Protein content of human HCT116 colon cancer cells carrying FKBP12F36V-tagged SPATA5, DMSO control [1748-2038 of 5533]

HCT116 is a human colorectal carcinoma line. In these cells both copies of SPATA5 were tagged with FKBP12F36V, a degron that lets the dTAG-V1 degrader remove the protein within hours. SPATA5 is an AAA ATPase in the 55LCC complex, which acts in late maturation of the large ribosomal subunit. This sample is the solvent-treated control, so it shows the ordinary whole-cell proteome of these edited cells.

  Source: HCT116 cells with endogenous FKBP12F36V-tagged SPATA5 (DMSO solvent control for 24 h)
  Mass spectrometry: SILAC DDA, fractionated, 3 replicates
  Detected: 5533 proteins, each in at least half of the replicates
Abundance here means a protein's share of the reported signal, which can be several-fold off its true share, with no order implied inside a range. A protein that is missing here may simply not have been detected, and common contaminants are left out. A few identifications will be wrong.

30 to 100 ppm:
Cofactor required for Sp1 transcriptional activation subunit 6 (A0A1W2PRB8); ABCD3; ABI1; ACADSB; ACBD3; ACOT13; ACOX1; ACTL6A; ADNP; AGL; AKAP8; AKAP8L; AKR1B1; ALDH4A1; AP2M1; ARHGAP1; ARL3.
ARPC1B; ATAD1; ATP5MG; BAIAP2L1; BCAS2; BCL2L13; BID; BLVRA; BTF3L4; BUD23; CALB2; CAVIN3; CCNB1; CCNT1; CD109; CEBPZ; CHTF18.
CLIC3; CLIC4; CLNS1A; CMBL; COPS5; COPS6; COPS7A; COPS8; COX6B1; COX7C; CPNE1; CPSF2; CRIP2; CTR9; CUL2; CUL5; CZIB.
DAD1; DCAF1; DCAF7; DCP1A; DDB2; DDX51; DHCR7; DHRS7; DLG1; DOCK7; DYNC1I2; ECHDC1; EDC3; EEA1; EPS15L1; ESRP1; FAHD1.
FASTKD2; FBXO2; FECH; FOXK1; FTL; FTO; FXR2; GATAD2B; GBE1; GIT1; GLRX5; GNAI2; GOLGA3; GPC1; GPHN; GPRC5A; GPS1.
GTF2B; GTSF1; HGH1; HLA-B; HMGA2; HMGCS1; HMGN4; HNRNPLL; HSBP1; HSDL2; ILVBL; IMPA1; IST1; ITGA2; KDM3B; KIF23; KIF2A.
KPNA1; LAMP1; LAMTOR5; LEMD3; LLGL2; LSG1; LSM14A; M6PR; MACROH2A2; MAK16; MAP1S; MAP2K4; MARCKSL1; MEMO1; MLEC; MOV10; MRPL45.
MRPL46; MRPL47; MRPL50; MRPL9; MRPS18A; MRPS18B; MRPS2; MRPS25; MRPS26; MRPS28; MRPS6; MTA1; MTOR; MTPAP; MTX1; MTX2; MYDGF.
NDUFA12; NDUFB4; NDUFB9; NDUFC2/NDUFC2-KCTD14; NDUFS8; NDUFV2; NELFCD; NFS1; NGDN; NHLRC2; NIPSNAP2; NLE1; NMD3; NOL7; NOP53; NSDHL; NT5E.
NUP107; NUP214; NUP58; OGT; OSBPL3; OSTC; OTUD6B; PAIP1; PALM2AKAP2; PAM16; PAPOLA; PCM1; PDCD10; PDHX; PFDN4; PFN2; PGRMC2.
PIN1; PITPNA; PKP2; PLAA; PLCB3; PLXNB2; PMM2; PNPT1; PODXL; PPAN; PPIH; PPIL1; PPIL3; PPIL4; PPP1R10; PPP1R13L; PPP1R8.
PPP4R3A; PRIM1; PRKACA; PTER; PTRHD1; PUM1; PURA; QDPR; RAD23A; RBM10; RBM15; RBM26; RBM42; RCN2; REEP6; RELA; REPS1.
RFC1; RFC3; RIDA; RIOK1; RIOX2; RMDN1; RMDN3; RPAP3; RPL26L1; RPL36AL; RPL37A; RPS6KA1; RRAS; SAMHD1; SAR1A; SDF4; SEPHS1.
SERPINB9; SF3B4; SH3BP1; SH3KBP1; SHMT1; SHPK; SIN3A; SLC16A1; SLC25A11; SMARCD2; SMC4; SMCHD1; SMPD4; SNRPC; SNX1; SPTLC1; SRPRA.
SRSF10; SSR1; STAM; STX12; SUMF2; SURF6; TACO1; TARDBP; TBL1XR1; THOC2; TIMM13; TIMM8A; TMCO1; TMEM109; TMEM43; TMEM63B; TP53BP1.
TPX2; TRA2A; TRAPPC3; TRIR; TRMT1; TSFM; TST; TXLNG; UBA5; UBE2D3; UBE2S; UBE2T; UBFD1; UBL4A; UBXN4; UBXN7; UCHL3.
UCK2; USP15; UTP6; VCPIP1; VDAC3; VPS28; WBP11; WDR77; WDR82; XAB2; YARS2; YBEY; YKT6; ZC3H14; ZC3HAV1; ZNF638; ZNRD2.
ZPR1; ZW10.